Small glutamine-rich tetratricopeptide repeat-containing protein alpha isoform X1 (Sgta) in Mesocricetus auratus

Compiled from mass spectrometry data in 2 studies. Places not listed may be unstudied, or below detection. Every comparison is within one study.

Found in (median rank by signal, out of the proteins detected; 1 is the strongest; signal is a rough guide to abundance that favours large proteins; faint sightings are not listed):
• inferior colliculus  #1300 of 5000 (1 study)
• BHK-21 cells  #1900 of 7000 (1 study)

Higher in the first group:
• 4 °C cold exposure vs 37 °C, in hamster BHK-21 fibroblast cells: 1.3× (n=4)